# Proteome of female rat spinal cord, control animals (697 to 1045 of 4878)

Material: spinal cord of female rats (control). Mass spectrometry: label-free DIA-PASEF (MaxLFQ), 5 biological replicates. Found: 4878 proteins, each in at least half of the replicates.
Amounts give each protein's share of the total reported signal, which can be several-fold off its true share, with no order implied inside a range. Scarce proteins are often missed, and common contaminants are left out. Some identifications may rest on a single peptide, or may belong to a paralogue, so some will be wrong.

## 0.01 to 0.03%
ATP-binding cassette sub-family D member 3 (Abcd3); Lysophosphatidylserine lipase ABHD12 (Abhd12); Monoacylglycerol lipase ABHD6 (Abhd6); Active breakpoint cluster region-related protein (Abr); 3-ketoacyl-CoA thiolase, mitochondrial (Acaa2); Complex I assembly factor ACAD9, mitochondrial (Acad9); Very long-chain specific acyl-CoA dehydrogenase, mitochondrial (Acadvl); Cytoplasmic aconitate hydratase (Aco1); Low molecular weight phosphotyrosine protein phosphatase (Acp1); Fatty acid CoA ligase Acsl3 (Acsl3); Actin, aortic smooth muscle (Acta2/Actc1/Actg2); Adhesion G protein-coupled receptor L3 (Adgrl3); Alcohol dehydrogenase class-3 (Adh5).
Adenosine kinase (Adk); Proteasomal ubiquitin receptor ADRM1 (Adrm1); 1-acyl-sn-glycerol-3-phosphate acyltransferase delta (Agpat4); Jouberin (Ahi1); Apoptosis-inducing factor 1, mitochondrial (Aifm1); GTP:AMP phosphotransferase AK3, mitochondrial (Ak3); A-kinase anchor protein 12 (Akap12); 1,5-anhydro-D-fructose reductase (Akr1e2); Aflatoxin B1 aldehyde reductase member 2 (Akr7a2); CD166 antigen (Alcam); Aldehyde dehydrogenase 1A1 (Aldh1a1/Aldh1a2/Aldh1a7/…); Cytosolic 10-formyltetrahydrofolate dehydrogenase (Aldh1l1); Aldehyde dehydrogenase family 3 member A2 (Aldh3a2).
Delta-1-pyrroline-5-carboxylate dehydrogenase, mitochondrial (Aldh4a1); Alpha-aminoadipic semialdehyde dehydrogenase (Aldh7a1); AMP deaminase 2 (Ampd2); AP-1 complex subunit mu-1 (Ap1m1/Ap1m2); AP-3 complex subunit mu-1 (Ap3m1/Ap3m2); Apolipoprotein E (Apoe); Adenine phosphoribosyltransferase (Aprt); PRA1 family protein 3 (Arl6ip5); Atlastin-1 (Atl1); ATPase inhibitor, mitochondrial (Atp5if1); ATP synthase F(0) complex subunit e, mitochondrial (Atp5me); ATP synthase subunit ATP5MPL, mitochondrial (Atp5mpl); Advillin (Avil).
BAG family molecular chaperone regulator 5 (Bag5); Biliverdin reductase A (Blvra); 3'(2'),5'-bisphosphate nucleotidase 1 (Bpnt1); Serine/threonine-protein kinase BRSK2 (Brsk2); Protein bassoon (Bsn); Voltage-dependent calcium channel subunit alpha-2/delta-1 (Cacna2d1); Voltage-dependent calcium channel subunit alpha-2/delta-2 (Cacna2d2); Voltage-dependent L-type calcium channel subunit beta-3 (Cacnb3); Calcyclin-binding protein (Cacybp); Cell adhesion molecule 2 (Cadm2); Calpain small subunit 1 (Capns1); Caskin-1 (Caskin1); Catalase (Cat).
Coiled-coil domain-containing protein 22 (Ccdc22); Hsp90 co-chaperone Cdc37 (Cdc37); CDP-diacylglycerol--inositol 3-phosphatidyltransferase (Cdipt); Cyclin-dependent kinase 5 (Cdk5); Cysteine and histidine-rich domain-containing protein 1 (Chordc1); CLIP-associating protein 2 (Clasp2); Chloride intracellular channel protein 4 (Clic4); Clathrin light chain B (Cltb); N-acylneuraminate cytidylyltransferase (Cmas); Contactin-2 (Cntn2); Collagen alpha-1(I) chain (Col1a1); COP9 signalosome complex subunit 2 (Cops2); COP9 signalosome complex subunit 3 (Cops3).
Cytochrome c oxidase subunit 5A, mitochondrial (Cox5a); Cytochrome c oxidase subunit 6C-1 (Cox6c1/Cox6c2); Cytochrome c oxidase subunit 7A2, mitochondrial (Cox7a2); Cytochrome c oxidase subunit 7B, mitochondrial (Cox7b); Carboxypeptidase E (Cpe); Carnitine O-palmitoyltransferase 1, liver isoform (Cpt1a); Carnitine O-acetyltransferase (Crat); Cystatin-B (Cstb); Catenin beta-1 (Ctnnb1); Src substrate cortactin (Cttn); Cytochrome b5 (Cyb5a); NADH-cytochrome b5 reductase 1 (Cyb5r1); Disabled homolog 2-interacting protein (Dab2ip).
Aspartate--tRNA ligase, cytoplasmic (Dars1); Acyl-CoA-binding protein (Dbi); Drebrin (Dbn1); Drebrin-like protein (Dbnl); Serine/threonine-protein kinase DCLK2 (Dclk2); Dynactin subunit 4 (Dctn4); Putative hydrolase DDAH2 (Ddah2); ATP-dependent RNA helicase DDX1 (Ddx1); ATP-dependent RNA helicase DDX39A (Ddx39a/Ddx39b); Diacylglycerol kinase alpha (Dgka); Disks large homolog 2 (Dlg2); DnaJ homolog subfamily A member 2 (Dnaja2); Dynamin-3 (Dnm3).
Dipeptidyl peptidase 3 (Dpp3); A-type potassium channel modulatory protein DPP6 (Dpp6); Cytoplasmic dynein 1 intermediate chain 1 (Dync1i1); Cytoplasmic dynein 1 intermediate chain 2 (Dync1i2); Cytoplasmic dynein 1 light intermediate chain 1 (Dync1li1); Delta(3,5)-Delta(2,4)-dienoyl-CoA isomerase, mitochondrial (Ech1); Enoyl-CoA delta isomerase 1, mitochondrial (Eci1); Enoyl-CoA delta isomerase 2 (Eci2); EF-hand domain-containing protein D2 (Efhd2); Eukaryotic translation initiation factor 3 subunit A (Eif3a); Eukaryotic translation initiation factor 4H (Eif4h); ELAV-like protein 1 (Elavl1); ELAV-like protein 2 (Elavl2/Elavl4).
Elongin-C (Eloc); Echinoderm microtubule-associated protein-like 5 (Eml5); Enolase-phosphatase E1 (Enoph1); Mammalian ependymin-related protein 1 (Epdr1); Erlin-2 (Erlin2); S-formylglutathione hydrolase (Esd); Electron transfer flavoprotein-ubiquinone oxidoreductase, mitochondrial (Etfdh); Fumarylacetoacetase (Fah); Protein FAM162A (Fam162a); FERM, ARHGEF and pleckstrin domain-containing protein 1 (Farp1); Farnesyl pyrophosphate synthase (Fdps); Four and a half LIM domains protein 1 (Fhl1); Peptidyl-prolyl cis-trans isomerase FKBP4 (Fkbp4).
Glutamate carboxypeptidase 2 (Folh1); Glucose-6-phosphate 1-dehydrogenase (G6pdx); ATPase Get3 (Get3); Growth hormone-inducible transmembrane protein (Ghitm); Glyoxalase domain-containing protein 4 (Glod4); Glutaredoxin-3 (Glrx3); GMP reductase 1 (Gmpr); Guanine nucleotide-binding protein subunit alpha-13 (Gna13); Guanine nucleotide-binding protein G(z) subunit alpha (Gnaz); Glycerol-3-phosphate dehydrogenase, mitochondrial (Gpd2); Gephyrin (Gphn); Prosaposin receptor GPR37 (Gpr37); Glutathione peroxidase 1 (Gpx1).
Phospholipid hydroperoxide glutathione peroxidase (Gpx4); Growth factor receptor-bound protein 2 (Grb2); Glutamate receptor 2 (Gria2); Beta-adrenergic receptor kinase 1 (Grk2); Metabotropic glutamate receptor 3 (Grm3); Glycogen synthase kinase-3 beta (Gsk3b); Glycogenin-1 (Gyg1); Hydroxyacyl-coenzyme A dehydrogenase, mitochondrial (Hadh); Hyaluronan and proteoglycan link protein 1 (Hapln1); Hepatoma-derived growth factor-related protein 3 (Hdgfl3); Vigilin (Hdlbp); Adenosine 5'-monophosphoramidase HINT3 (Hint3); High mobility group protein B1 (Hmgb1).
Heterogeneous nuclear ribonucleoprotein D-like (Hnrnpdl); Heterogeneous nuclear ribonucleoprotein M (Hnrnpm); Hippocalcin-like protein 1 (Hpcal1); Very-long-chain 3-oxoacyl-CoA reductase (Hsd17b12); Hydroxysteroid dehydrogenase-like protein 2 (Hsdl2); Heat shock protein beta-1 (Hspb1); Hypoxia up-regulated protein 1 (Hyou1); Interleukin enhancer-binding factor 2 (Ilf2); Interleukin enhancer-binding factor 3 (Ilf3); IQ motif and SEC7 domain-containing protein 1 (Iqsec1); Isochorismatase domain-containing protein 1 (Isoc1); Inter-alpha-trypsin inhibitor heavy chain H3 (Itih3); Lysine--tRNA ligase (Kars1).
ATP-sensitive inward rectifier potassium channel 10 (Kcnj10); KH domain-containing, RNA-binding, signal transduction-associated protein 1 (Khdrbs1/Khdrbs2/Khdrbs3); Kinesin-like protein KIF2A (Kif2a); Neural cell adhesion molecule L1 (L1cam); Laminin subunit beta-2 (Lamb2); Lysosome-associated membrane glycoprotein 1 (Lamp1); Leucine-rich glioma-inactivated protein 1 (Lgi1); Protein lin-7 homolog A (Lin7a/Lin7b/Lin7c); Prolow-density lipoprotein receptor-related protein 1 (Lrp1); Leucine-rich PPR motif-containing protein, mitochondrial (Lrpprc); Leucine-rich repeat-containing protein 57 (Lrrc57); Leucine-rich repeat-containing protein 59 (Lrrc59); Lanosterol synthase (Lss).
Microtubule-actin cross-linking factor 1 (Macf1); Macoilin (Maco1); Amine oxidase [flavin-containing] B (Maob); MAP7 domain-containing protein 2 (Map7d2); Mitogen-activated protein kinase 10 (Mapk10/Mapk9); C-Jun-amino-terminal kinase-interacting protein 3 (Mapk8ip3); Microtubule-associated protein RP/EB family member 1 (Mapre1); Methylcrotonoyl-CoA carboxylase beta chain, mitochondrial (Mccc2); NADP-dependent malic enzyme (Me1); MIT domain-containing protein 1 (Mitd1); Malectin (Mlec); Myelin-associated oligodendrocyte basic protein (Mobp); Mitochondrial pyruvate carrier 1 (Mpc1).
MAGUK p55 subfamily member 2 (Mpp2); 3-mercaptopyruvate sulfurtransferase (Mpst); Ras-related protein M-Ras (Mras); C-1-tetrahydrofolate synthase, cytoplasmic (Mthfd1); Myosin regulatory light chain 12B (Myl12b/Myl9/Rlc-a); Myosin light polypeptide 6 (Myl6); Unconventional myosin-XVIIIa (Myo18a); Unconventional myosin-Id (Myo1d); Nucleosome assembly protein 1-like 1 (Nap1l1/Nap1l4); Nucleosome assembly protein 1-like 4 (Nap1l4); Nck-associated protein 1 (Nckap1); NADH dehydrogenase [ubiquinone] 1 alpha subcomplex subunit 11 (Ndufa11); Na(+)/H(+) exchange regulatory cofactor NHE-RF1 (Nherf1).
RNA-binding protein Nova-1 (Nova1); Ribosyldihydronicotinamide dehydrogenase [quinone] (Nqo2); Neuronal cell adhesion molecule (Nrcam); NSFL1 cofactor p47 (Nsfl1c); Nuclear migration protein nudC (Nudc); Diphosphoinositol polyphosphate phosphohydrolase 1 (Nudt3); Nuclear pore complex protein Nup93 (Nup93); Oxidation resistance protein 1 (Oxr1); Proliferation-associated protein 2G4 (Pa2g4); Phosphofurin acidic cluster sorting protein 1 (Pacs1); Bifunctional phosphoribosylaminoimidazole carboxylase/phosphoribosylaminoimidazole succinocarboxamide synthetase (Paics); Serine/threonine-protein kinase PAK 2 (Pak2); Paralemmin-1 (Palm).
Prenylcysteine oxidase 1 (Pcyox1); Protein disulfide-isomerase A4 (Pdia4); PDZ and LIM domain protein 1 (Pdlim1); Chronophin (Pdxp); Glycerol-3-phosphate phosphatase (Pgp); Membrane-associated progesterone receptor component 1 (Pgrmc1); Phytanoyl-CoA dioxygenase, peroxisomal (Phyh); Phosphatidylinositol 5-phosphate 4-kinase type-2 alpha (Pip4k2a); Phosphatidylinositol 5-phosphate 4-kinase type-2 beta (Pip4k2b); Phosphatidylinositol 4-phosphate 5-kinase type-1 gamma (Pip5k1c); 1-phosphatidylinositol 4,5-bisphosphate phosphodiesterase beta-1 (Plcb1); Plasmolipin (Pllp); Phospholipid phosphatase 3 (Plpp3).
Plastin-3 (Pls3); Peptidyl-prolyl cis-trans isomerase D (Ppid); Protein phosphatase methylesterase 1 (Ppme1); Serine/threonine-protein phosphatase PP1-gamma catalytic subunit (Ppp1cc); Protein phosphatase 1 regulatory subunit 7 (Ppp1r7); Serine/threonine-protein phosphatase 2A 55 kDa regulatory subunit B alpha isoform (Ppp2r2a/Ppp2r2c); Serine/threonine-protein phosphatase 5 (Ppp5c); Palmitoyl-protein thioesterase 1 (Ppt1); cAMP-dependent protein kinase type I-alpha regulatory subunit (Prkar1a); cAMP-dependent protein kinase type II-alpha regulatory subunit (Prkar2a); cAMP-dependent protein kinase type II-beta regulatory subunit (Prkar2b); Protein kinase C beta type (Prkcb); Ribose-phosphate pyrophosphokinase 1 (Prps1).
Phosphoribosyl pyrophosphate synthase-associated protein 1 (Prpsap1/Prpsap2); Proline-rich transmembrane protein 2 (Prrt2); Peroxiredoxin-like 2A (Prxl2a); PC4 and SFRS1-interacting protein (Psip1); Proteasome subunit alpha type-2 (Psma2); Proteasome subunit beta type-3 (Psmb3); Proteasome subunit beta type-7 (Psmb7); 26S proteasome regulatory subunit 7 (Psmc2); 26S proteasome regulatory subunit 6A (Psmc3); 26S proteasome regulatory subunit 6B (Psmc4); 26S proteasome regulatory subunit 8 (Psmc5); 26S proteasome non-ATPase regulatory subunit 1 (Psmd1); 26S proteasome non-ATPase regulatory subunit 11 (Psmd11).
26S proteasome non-ATPase regulatory subunit 2 (Psmd2); Prostaglandin reductase 2 (Ptgr2); Prothymosin alpha (Ptma); Tyrosine-protein phosphatase non-receptor type 11 (Ptpn11); Receptor-type tyrosine-protein phosphatase N2 (Ptprn2); Parvalbumin alpha (Pvalb); Ras-related protein Rab-35 (Rab35); Ras-related protein Rab-3B (Rab3b); Ras-related protein Rap-1b (Rap1b); Ras-related protein Rap-2b (Rap2b); Arginine--tRNA ligase, cytoplasmic (Rars1); Regulator of G-protein signaling 7 (Rgs7); Regulator of G-protein signaling 7-binding protein (Rgs7bp).
Ribonuclease inhibitor (Rnh1); Aminopeptidase B (Rnpep); Rho-associated protein kinase 1 (Rock1/Rock2); Rho-associated protein kinase 2 (Rock2); Protein rogdi homolog (Rogdi); Large ribosomal subunit protein uL16 (Rpl10); Large ribosomal subunit protein uL11 (Rpl12); Large ribosomal subunit protein uL13 (Rpl13a); Large ribosomal subunit protein eL24 (Rpl24); Large ribosomal subunit protein eL32 (Rpl32); Large ribosomal subunit protein eL43 (Rpl37a); Large ribosomal subunit protein P2 (Rplp2); Dolichyl-diphosphooligosaccharide--protein glycosyltransferase subunit 1 (Rpn1).
Dolichyl-diphosphooligosaccharide--protein glycosyltransferase subunit 2 (Rpn2); Small ribosomal subunit protein eS17 (Rps17); Small ribosomal subunit protein eS21 (Rps21); Small ribosomal subunit protein eS28 (Rps28); RNA-splicing ligase RtcB homolog (Rtcb); Phosphatidylinositol-3-phosphatase SAC1 (Sacm1l); Sorting and assembly machinery component 50 homolog (Samm50); Small COPII coat GTPase SAR1B (Sar1b); Serine--tRNA ligase, cytoplasmic (Sars1); Ribosome maturation protein SBDS (Sbds); Sterol carrier protein 2 (Scp2); Succinate dehydrogenase [ubiquinone] cytochrome b small subunit, mitochondrial (Sdhd); SEC14-like protein 2 (Sec14l2).
Vesicle-trafficking protein SEC22b (Sec22b); Neuronal-specific septin-3 (Septin3); Septin-9 (Septin9); SERPINE1 mRNA-binding protein 1 (Serbp1); Serine incorporator 5 (Serinc5); Serpin H1 (Serpinh1); Endophilin-A1 (Sh3gl2); Endophilin-B2 (Sh3glb2); Vesicular glutamate transporter 2 (Slc17a6); Mitochondrial carnitine/acylcarnitine carrier protein (Slc25a20); Mitochondrial adenyl nucleotide antiporter SLC25A25 (Slc25a25); Long-chain fatty acid transport protein 1 (Slc27a1); Solute carrier family 2, facilitated glucose transporter member 1 (Slc2a1).
Solute carrier family 2, facilitated glucose transporter member 3 (Slc2a3); Staphylococcal nuclease domain-containing protein 1 (Snd1); U5 small nuclear ribonucleoprotein 200 kDa helicase (Snrnp200); Sorting nexin-1 (Snx1); Sorting nexin-3 (Snx3); SRC kinase signaling inhibitor 1 (Srcin1); Lupus La protein homolog (Ssb); Stomatin-like protein 2, mitochondrial (Stoml2); Serine-threonine kinase receptor-associated protein (Strap); Striatin (Strn); Syntaxin-12 (Stx12); Syntaxin-7 (Stx7); Activated RNA polymerase II transcriptional coactivator p15 (Sub1).
Protein SGT1 homolog (Sugt1); Small ubiquitin-related modifier 2 (Sumo2/Sumo3); Synaptic vesicle glycoprotein 2B (Sv2b/Sv2c); Transgelin-2 (Tagln2/Tagln3); Transgelin-3 (Tagln3); Threonine--tRNA ligase 1, cytoplasmic (Tars1); Serotransferrin (Tf); Transmembrane emp24 domain-containing protein 10 (Tmed10); Transmembrane emp24 domain-containing protein 2 (Tmed2); Transmembrane emp24 domain-containing protein 9 (Tmed9); Novel acetylcholine receptor chaperone (Tmem35a); Tropomodulin-2 (Tmod2); Thymosin beta-4 (Tmsb4x).
Thioredoxin-related transmembrane protein 2 (Tmx2); Toll-interacting protein (Tollip); Mitochondrial import receptor subunit TOM22 homolog (Tomm22); Mitochondrial import receptor subunit TOM40 homolog (Tomm40); Torsin-1A-interacting protein 1 (Tor1aip1); Tumor protein p63-regulated gene 1-like protein (Tprg1l); Translationally-controlled tumor protein (Tpt1); Tripartite motif-containing protein 2 (Trim2); Transcription intermediary factor 1-beta (Trim28); Tetraspanin-2 (Tspan2); Protein tweety homolog 1 (Ttyh1); Twinfilin-1 (Twf1); Thioredoxin reductase 1, cytoplasmic (Txnrd1).
E3 ubiquitin-protein ligase UBR4 (Ubr4); General vesicular transport factor p115 (Uso1); Vesicle-associated membrane protein-associated protein B (Vapb); Valine--tRNA ligase (Vars1); Versican core protein (Vcan); Vinculin (Vcl); Vacuolar protein sorting-associated protein 29 (Vps29); Vacuolar protein sorting-associated protein 52 homolog (Vps52); WD repeat-containing protein 7 (Wdr7); Tyrosine--tRNA ligase, cytoplasmic (Yars1); Synaptobrevin homolog YKT6 (Ykt6).